Mus musculus Dcp1b (mRNA-decapping enzyme 1B) [Q3U564]

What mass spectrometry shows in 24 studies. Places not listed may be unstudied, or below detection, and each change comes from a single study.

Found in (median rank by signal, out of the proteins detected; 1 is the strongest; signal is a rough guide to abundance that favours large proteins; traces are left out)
  round spermatids | no. 2900 of 7000 (1 study)
  spermatogonia | no. 3700 of 7300 (1 study)
  bone marrow inflammatory monocytes | no. 3500 of 6700 (1 study)
  spermatocytes | no. 3700 of 7000 (1 study)
  cytotoxic T cells | no. 3600 of 6000 (1 study)
  T cells | no. 3700 of 6100 (1 study)
  B cells | no. 3900 of 6800 (2 studies, 3700 to 4100)
  CD8+ T cells | no. 4000 of 6900 (2 studies, 3700 to 4400)
  peritoneal macrophages | no. 4100 of 6800 (1 study)
  blood myeloid cells | no. 4000 of 6000 (1 study)
  CD4+ T cells | no. 4500 of 7500 (2 studies, 4100 to 4900)
  ovary | no. 4900 of 7900 (1 study)
  cortical neurons | no. 5200 of 8600 (1 study)
  blood progenitor cells | no. 5300 of 8300 (1 study)
  spleen | no. 5800 of 8300 (1 study)
  brain | no. 6400 of 9900 (1 study)
  glomeruli | no. 6500 of 9700 (1 study)

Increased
  mouse EPP2 pancreatic cancer cells with doxycycline-induced Cas9 | Ctu1 knockout vs control, both with 50 nM rapamycin | 2-fold (n=5)
  mouse EPP2 pancreatic cancer cells with doxycycline-induced Cas9 | Elp3 knockout vs control, both with 50 nM rapamycin | 2.2-fold (n=5)
  livers of adult female mice after 24 h fasting | hepatocyte Tsc1 knockout vs wild type | 1.3-fold (n=4)
  sorted male germ cells from mouse testis | early pachytene vs zygotene spermatocytes | 1.5-fold (n=3)

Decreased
  primary B cells from mouse lymph nodes | activated vs naive | 11-fold (n=3)
  splenic CD23+ B cells from mice, purified and stimulated in vitro | TLR9 ligand added vs none, in wild-type B cells stimulated with anti-IgM and anti-CD40 | 1.4-fold (n=4)
  B cells purified from lymph nodes of adult C57BL/6 mice | anti-IgM (40 h) vs naive | 2.2-fold (n=3)
  B cells purified from lymph nodes of adult C57BL/6 mice | anti-IgM + anti-CD40 (40 h) vs naive | 2.9-fold (n=3)
  EpCAM+ colonic epithelial cells sorted from distal colon of C57BL/6 mice | wild-type C. rodentium-attached cells (6 dpi) vs uninfected | 1.5-fold (n=3)
  EpCAM+ colonic epithelial cells sorted from distal colon of C57BL/6 mice | CRM12 C. rodentium-attached cells (6 dpi) vs uninfected | 1.6-fold (n=3)
  testis of six-week-old male C57 mice | NHWD870 (4 mg/kg, 3 weeks) vs untreated | 1.5-fold (n=3)

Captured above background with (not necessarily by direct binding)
  streptavidin pull-downs of biotinylated proteins from cultured mouse embryonic cortical neurons | Myc-BirA*-TRIM67 deltaRING pull-down vs Myc-BirA* alone | 2.1-fold (n=2)
  biotinylated proteins captured from hippocampal CA1 pyramidal neurons of mice | PSD95 intrabody-TurboID vs control TurboID, wild-type mice, 1 month | 2.7-fold (n=4)
  biotinylated proteins captured from hippocampal CA1 pyramidal neurons of mice | Homer1 intrabody-TurboID vs control TurboID | 5.1-fold (n=4)